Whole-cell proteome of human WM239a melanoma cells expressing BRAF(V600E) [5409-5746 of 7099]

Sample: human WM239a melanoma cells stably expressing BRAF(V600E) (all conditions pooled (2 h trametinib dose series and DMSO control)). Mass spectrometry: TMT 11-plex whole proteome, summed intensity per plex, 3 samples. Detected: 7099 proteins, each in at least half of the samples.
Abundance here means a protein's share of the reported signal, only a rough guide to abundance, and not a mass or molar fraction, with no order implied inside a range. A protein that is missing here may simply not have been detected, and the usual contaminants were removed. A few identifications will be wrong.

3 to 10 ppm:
symbol	description
ABHD6	Monoacylglycerol lipase ABHD6
ACTR6	Actin-related protein 6
ADAM15	Disintegrin and metalloproteinase domain-containing protein 15
AGRN	Agrin
ANAPC4	Anaphase-promoting complex subunit 4
ARHGEF5	Rho guanine nucleotide exchange factor 5
ARHGEF6	Rho guanine nucleotide exchange factor 6
ASPM	Abnormal spindle-like microcephaly-associated protein
BAP1	Ubiquitin carboxyl-terminal hydrolase BAP1
BDH1	D-beta-hydroxybutyrate dehydrogenase, mitochondrial
BMP2K	BMP-2-inducible protein kinase
BRPF1	Peregrin
BUD13	BUD13 homolog
C1GALT1C1	C1GALT1-specific chaperone 1
C1orf198	Uncharacterized protein C1orf198
C1orf21	Uncharacterized protein C1orf21
C3orf38	Uncharacterized protein C3orf38
CDCA8	Borealin
CEP192	Centrosomal protein of 192 kDa
CETN3	Centrin-3
CFAP36	Cilia- and flagella-associated protein 36
CHURC1	Protein Churchill
CIAO3	Cytosolic iron-sulfur assembly component 3
CIB1	Calcium and integrin-binding protein 1
CRIPT	Cysteine-rich PDZ-binding protein
CRMP1	Dihydropyrimidinase-related protein 1
CRTC1	CREB-regulated transcription coactivator 1
CTDSP1	Carboxy-terminal domain RNA polymerase II polypeptide A small phosphatase 1
CUSTOS	Protein CUSTOS
DCAKD	Dephospho-CoA kinase domain-containing protein
DCBLD2	Discoidin, CUB and LCCL domain-containing protein 2
DCTD	Deoxycytidylate deaminase
DGKI	Diacylglycerol kinase iota
DMAC2	Distal membrane-arm assembly complex protein 2
DPP8	Dipeptidyl peptidase 8
EBAG9	Receptor-binding cancer antigen expressed on SiSo cells
EMC6	ER membrane protein complex subunit 6
EPB41L3	Band 4.1-like protein 3
EPM2AIP1	EPM2A-interacting protein 1
ETV6	Transcription factor ETV6
F8A1	40-kDa huntingtin-associated protein
FAM3A	Protein FAM3A
FEM1A	Protein fem-1 homolog A
FGGY	FGGY carbohydrate kinase domain-containing protein
FKBPL	FK506-binding protein-like
GAB2	GRB2-associated-binding protein 2
GAN	Gigaxonin
GDPD1	Lysophospholipase D GDPD1
GPCPD1	Glycerophosphocholine phosphodiesterase GPCPD1
GPRC5B	G-protein coupled receptor family C group 5 member B
HEATR6	HEAT repeat-containing protein 6
HIKESHI	Protein Hikeshi
HINT3	Adenosine 5'-monophosphoramidase HINT3
HSCB	Iron-sulfur cluster co-chaperone protein HscB
HSD17B7	3-keto-steroid reductase/17-beta-hydroxysteroid dehydrogenase 7
IFT57	Intraflagellar transport protein 57 homolog
INCENP	Inner centromere protein
IPO13	Importin-13
ISG20L2	Interferon-stimulated 20 kDa exonuclease-like 2
JPT1	Jupiter microtubule associated homolog 1
KCTD3	BTB/POZ domain-containing protein KCTD3
LAD1	Ladinin-1
LRP10	Low-density lipoprotein receptor-related protein 10
LTBR	Tumor necrosis factor receptor superfamily member 3
LYRM2	LYR motif-containing protein 2
MAGEA10	Melanoma-associated antigen 10
MCEE	Methylmalonyl-CoA epimerase, mitochondrial
MED25	Mediator of RNA polymerase II transcription subunit 25
MFAP3L	Microfibrillar-associated protein 3-like
MIF4GD	MIF4G domain-containing protein
MLST8	Target of rapamycin complex subunit LST8
MLYCD	Malonyl-CoA decarboxylase, mitochondrial
MMACHC	Cyanocobalamin reductase / alkylcobalamin dealkylase
MPZL1	Myelin protein zero-like protein 1
MRFAP1	MORF4 family-associated protein 1
MRPS21	Small ribosomal subunit protein bS21m
MTIF3	Translation initiation factor IF-3, mitochondrial
MTMR10	Myotubularin-related protein 10
NANP	N-acylneuraminate-9-phosphatase
NCBP2AS2	Protein NCBP2AS2
NCKIPSD	NCK-interacting protein with SH3 domain
NCOA6	Nuclear receptor coactivator 6
NECTIN2	Nectin-2
NGLY1	Peptide-N(4)-(N-acetyl-beta-glucosaminyl)asparagine amidase
NKIRAS1	NF-kappa-B inhibitor-interacting Ras-like protein 1
NME4	Nucleoside diphosphate kinase, mitochondrial
NOTCH1	Neurogenic locus notch homolog protein 1
NSL1	Kinetochore-associated protein NSL1 homolog
OXLD1	Oxidoreductase-like domain-containing protein 1
PAG1	Phosphoprotein associated with glycosphingolipid-enriched microdomains 1
PEAK1	Inactive tyrosine-protein kinase PEAK1
PEX13	Peroxisomal membrane protein PEX13
PIK3CB	Phosphatidylinositol 4,5-bisphosphate 3-kinase catalytic subunit beta isoform
PLAT	Tissue-type plasminogen activator
PLD1	Phospholipase D1
PNKD	Probable thioesterase PNKD
POLR3F	DNA-directed RNA polymerase III subunit RPC6
PPP1R37	Protein phosphatase 1 regulatory subunit 37
PPP3CC	Serine/threonine-protein phosphatase 2B catalytic subunit gamma isoform
PPTC7	Protein phosphatase PTC7 homolog
PSEN2	Presenilin-2
PTRH1	Peptidyl-tRNA hydrolase
RAB3A	Ras-related protein Rab-3A
RAD18	E3 ubiquitin-protein ligase RAD18
RANGRF	Ran guanine nucleotide release factor
RASSF3	Ras association domain-containing protein 3
RETREG3	Reticulophagy regulator 3
RGS1	Regulator of G-protein signaling 1
RIOK2	Serine/threonine-protein kinase RIO2
RNF220	E3 ubiquitin-protein ligase RNF220
RNF39	RING finger protein 39
RREB1	Ras-responsive element-binding protein 1
SCRN2	Secernin-2
SDC1	Syndecan-1
SELENOS	Selenoprotein S
SIPA1L2	Signal-induced proliferation-associated 1-like protein 2
SIRT1	NAD-dependent protein deacetylase sirtuin-1
SIRT2	NAD-dependent protein deacetylase sirtuin-2
SKA1	SKA complex subunit 1
SLC25A46	Mitochondrial outer membrane protein SLC25A46
SLC30A6	Zinc transporter 6
SP110	Sp110 nuclear body protein
SPDL1	Protein Spindly
SPTY2D1	Protein SPT2 homolog
STX10	Syntaxin-10
STXBP6	Syntaxin-binding protein 6
SUPT20H	Transcription factor SPT20 homolog
SYK	Tyrosine-protein kinase SYK
TAF6L	TAF6-like RNA polymerase II p300/CBP-associated factor-associated factor 65 kDa subunit 6L
TANGO6	Transport and Golgi organization protein 6 homolog
TBP/TBPL2	TATA-box-binding protein
TDRD3	Tudor domain-containing protein 3
TGS1	Trimethylguanosine synthase
TIPIN	TIMELESS-interacting protein
TMEM41A	Transmembrane protein 41A
TMTC2	Protein O-mannosyl-transferase TMTC2
TRAFD1	TRAF-type zinc finger domain-containing protein 1
TRIM11	E3 ubiquitin-protein ligase TRIM11
TRMU	Mitochondrial tRNA-specific 2-thiouridylase 1
TYW5	tRNA wybutosine-synthesizing protein 5
UBE2D1/UBE2D4	Ubiquitin-conjugating enzyme E2 D1
UBIAD1	UbiA prenyltransferase domain-containing protein 1
UBL7	Ubiquitin-like protein 7
VPS54	Vacuolar protein sorting-associated protein 54
WWC3	Protein WWC3
YOD1	Ubiquitin thioesterase OTU1
ZBTB11	Zinc finger and BTB domain-containing protein 11
ZCCHC2	Zinc finger CCHC domain-containing protein 2
ZNF143/ZNF76	Zinc finger protein 143
ZNF428	Zinc finger protein 428
ZNF830	Zinc finger protein 830

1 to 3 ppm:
symbol	description
AAMDC	Mth938 domain-containing protein
ACP3	Prostatic acid phosphatase
ACTR5	Actin-related protein 5
ADAT1	tRNA-specific adenosine deaminase 1
ADGRL2	Adhesion G protein-coupled receptor L2
AGFG2	Arf-GAP domain and FG repeat-containing protein 2
AGTRAP	Type-1 angiotensin II receptor-associated protein
AMMECR1L	AMMECR1-like protein
ANAPC10	Anaphase-promoting complex subunit 10
ANAPC5	Anaphase-promoting complex subunit 5
ANKRD40	Ankyrin repeat domain-containing protein 40
ANO6	Anoctamin-6
ASB2	Ankyrin repeat and SOCS box protein 2
ASB9	Ankyrin repeat and SOCS box protein 9
ATE1	Arginyl-tRNA--protein transferase 1
ATG13	Autophagy-related protein 13
AVEN	Cell death regulator Aven
B3GALT6	Beta-1,3-galactosyltransferase 6
BCAS3	BCAS3 microtubule associated cell migration factor
BIRC2	Baculoviral IAP repeat-containing protein 2
BORCS5	BLOC-1-related complex subunit 5
BORCS6	BLOC-1-related complex subunit 6
BUB1	Mitotic checkpoint serine/threonine-protein kinase BUB1
CAMLG	Guided entry of tail-anchored proteins factor CAMLG
CBX6	Chromobox protein homolog 6
CCDC91	Coiled-coil domain-containing protein 91
CCNDBP1	Cyclin-D1-binding protein 1
CD99	CD99 antigen
CDC34	Ubiquitin-conjugating enzyme E2 R1
CLK1	Dual specificity protein kinase CLK1
CNNM3	Metal transporter CNNM3
CNOT8	CCR4-NOT transcription complex subunit 8
COA1	Cytochrome c oxidase assembly factor 1 homolog
COMMD3	COMM domain-containing protein 3
COMP	Cartilage oligomeric matrix protein
COPRS	Coordinator of PRMT5 and differentiation stimulator
COQ10B	Coenzyme Q-binding protein COQ10 homolog B, mitochondrial
COQ7	NADPH-dependent 3-demethoxyubiquinone 3-hydroxylase, mitochondrial
CPNE2	Copine-2
CROT	Peroxisomal carnitine O-octanoyltransferase
CTNNBIP1	Beta-catenin-interacting protein 1
CUL9	Cullin-9
CWC25	Pre-mRNA-splicing factor CWC25 homolog
CYGB	Cytoglobin
CYP7B1	Cytochrome P450 7B1
DCAF16	DDB1- and CUL4-associated factor 16
DDHD2	Triacylglycerol hydrolase DDHD2
DENND10/DENND10P1	DENN domain-containing protein 10
DENND2B	DENN domain-containing protein 2B
DESI2	Deubiquitinase DESI2
DHX35	Probable ATP-dependent RNA helicase DHX35
DIP2A	Disco-interacting protein 2 homolog A
DLC1	Rho GTPase-activating protein 7
DNAJC1	DnaJ homolog subfamily C member 1
DNAJC6	Auxilin
DOCK9	Dedicator of cytokinesis protein 9
DPH5	Diphthine methyl ester synthase
EDNRB	Endothelin receptor type B
EIF4ENIF1	Eukaryotic translation initiation factor 4E transporter
EMC9	ER membrane protein complex subunit 9
ETS1	Protein C-ets-1
FADS3	Fatty acid desaturase 3
FAM210B	Protein FAM210B, mitochondrial
FAM8A1	Protein FAM8A1
FARP2	FERM, ARHGEF and pleckstrin domain-containing protein 2
FBXL20	F-box/LRR-repeat protein 20
FEZ2	Fasciculation and elongation protein zeta-2
GALNT4	Polypeptide N-acetylgalactosaminyltransferase 4
GNB1L	Guanine nucleotide-binding protein subunit beta-like protein 1
GRAMD4	GRAM domain-containing protein 4
GRN	Progranulin
GSKIP	GSK3B-interacting protein
GSTCD	Glutathione S-transferase C-terminal domain-containing protein
HABP4	Intracellular hyaluronan-binding protein 4
HERC1	Probable E3 ubiquitin-protein ligase HERC1
HGFAC	Hepatocyte growth factor activator serine protease
HYI	Putative hydroxypyruvate isomerase
IFIT1	Antiviral innate immune response effector IFIT1
IFRD1	Interferon-related developmental regulator 1
INO80	Chromatin-remodeling ATPase INO80
IQSEC1	IQ motif and SEC7 domain-containing protein 1
ITIH6	Inter-alpha-trypsin inhibitor heavy chain H6
IVNS1ABP	Influenza virus NS1A-binding protein
KAT2B	Histone acetyltransferase KAT2B
KLHDC4	Kelch domain-containing protein 4
KNSTRN	Small kinetochore-associated protein
L1RE1	LINE-1 retrotransposable element ORF1 protein
LIN9	Protein lin-9 homolog
LMBRD2	G-protein coupled receptor-associated protein LMBRD2
LMTK2	Serine/threonine-protein kinase LMTK2
MAD2L1BP	MAD2L1-binding protein
MAN1A1	Mannosyl-oligosaccharide 1,2-alpha-mannosidase IA
MAPK7	Mitogen-activated protein kinase 7
MARCHF6	E3 ubiquitin-protein ligase MARCHF6
MBNL2	Muscleblind-like protein 2
MFSD12	Major facilitator superfamily domain-containing protein 12
MFSD6	Major facilitator superfamily domain-containing protein 6
MGA	MAX gene-associated protein
MGRN1	E3 ubiquitin-protein ligase MGRN1
MINK1	Misshapen-like kinase 1
MKNK1	MAP kinase-interacting serine/threonine-protein kinase 1
MTA3	Metastasis-associated protein MTA3
MTCL3	Microtubule cross-linking factor 3
MTFMT	Methionyl-tRNA formyltransferase, mitochondrial
MTO1	5-taurinomethyluridine-[tRNA] synthase subunit MTO1, mitochondrial
NAA38	N-alpha-acetyltransferase 38, NatC auxiliary subunit
NAGPA	N-acetylglucosamine-1-phosphodiester alpha-N-acetylglucosaminidase
NARF	Nuclear prelamin A recognition factor
NBR1	Next to BRCA1 gene 1 protein
NGFR	Tumor necrosis factor receptor superfamily member 16
NISCH	Nischarin
NKTR	NK-tumor recognition protein
NLGN4X/NLGN4Y	Neuroligin-4, X-linked
NLRX1	NLR family member X1
NPRL3	GATOR1 complex protein NPRL3
NRF1	Nuclear respiratory factor 1
NSUN4	5-cytosine rRNA methyltransferase NSUN4
NUDT16L1	Tudor-interacting repair regulator protein
NXT2	NTF2-related export protein 2
PANK3	Pantothenate kinase 3
PCYOX1L	Prenylcysteine oxidase 1-like
PDE7A	High affinity 3',5'-cyclic-AMP phosphodiesterase 7A
PHKB	Phosphorylase b kinase regulatory subunit beta
PLA1A	Phospholipase A1 member A
PMP2	Myelin P2 protein
POLR3G	DNA-directed RNA polymerase III subunit RPC7
POMGNT1	Protein O-linked-mannose beta-1,2-N-acetylglucosaminyltransferase 1
POT1	Protection of telomeres protein 1
PRKCH	Protein kinase C eta type
PRRX1/PRRX2	Paired mesoderm homeobox protein 1
PSMG4	Proteasome assembly chaperone 4
PYROXD1	Pyridine nucleotide-disulfide oxidoreductase domain-containing protein 1
QPCTL	Glutaminyl-peptide cyclotransferase-like protein
QSOX1	Sulfhydryl oxidase 1
RAB11FIP5	Rab11 family-interacting protein 5
RCN3	Reticulocalbin-3
RGS10	Regulator of G-protein signaling 10
RHBDD2	Rhomboid domain-containing protein 2
RHOQ	Rho-related GTP-binding protein RhoQ
RMND5B	E3 ubiquitin-protein transferase RMND5B
RNF170	E3 ubiquitin-protein ligase RNF170
RPP25L	Ribonuclease P protein subunit p25-like protein
RPUSD4	Pseudouridylate synthase RPUSD4, mitochondrial
S100A2	Protein S100-A2
SAGE1	Sarcoma antigen 1
SBF2	Myotubularin-related protein 13
SCAPER	S phase cyclin A-associated protein in the endoplasmic reticulum
SCARF2	Scavenger receptor class F member 2
SCML2	Sex comb on midleg-like protein 2
SGF29	SAGA-associated factor 29
SGPP1	Sphingosine-1-phosphate phosphatase 1
SGSH	N-sulphoglucosamine sulphohydrolase
SHARPIN	Sharpin
SLBP	Histone RNA hairpin-binding protein
SLC7A8	Large neutral amino acids transporter small subunit 2
ST7	Suppressor of tumorigenicity 7 protein
STARD3	StAR-related lipid transfer protein 3
SYT11	Synaptotagmin-11
TBC1D20	TBC1 domain family member 20
TM7SF3	Transmembrane 7 superfamily member 3
TMC6	Transmembrane channel-like protein 6
TMEM223	Transmembrane protein 223
TMEM65	Transmembrane protein 65
TOP3B	DNA topoisomerase 3-beta-1
TP53I3	Quinone oxidoreductase PIG3
TRAM2	Translocating chain-associated membrane protein 2
TRIM41	E3 ubiquitin-protein ligase TRIM41
TRIM58	E3 ubiquitin-protein ligase TRIM58
TRMT11	tRNA (guanine(10)-N(2))-methyltransferase TRMT11
TSR3	18S rRNA aminocarboxypropyltransferase
TTC13	Tetratricopeptide repeat protein 13
TTF1	Transcription termination factor 1
TTL	Tubulin--tyrosine ligase
TXNDC15	Thioredoxin domain-containing protein 15
UBN1	Ubinuclein-1
UCKL1	Uridine-cytidine kinase-like 1
UGCG	Ceramide glucosyltransferase
UIMC1	BRCA1-A complex subunit RAP80
USP53	Ubiquitin carboxyl-terminal hydrolase 53
VLDLR	Very low-density lipoprotein receptor
VPS37C	Vacuolar protein sorting-associated protein 37C
ZBTB1	Zinc finger and BTB domain-containing protein 1
ZDHHC5	Palmitoyltransferase ZDHHC5
ZNF330	Zinc finger protein 330
ZNF608	Zinc finger protein 608
ZNF827	Zinc finger protein 827
ZNHIT3	Zinc finger HIT domain-containing protein 3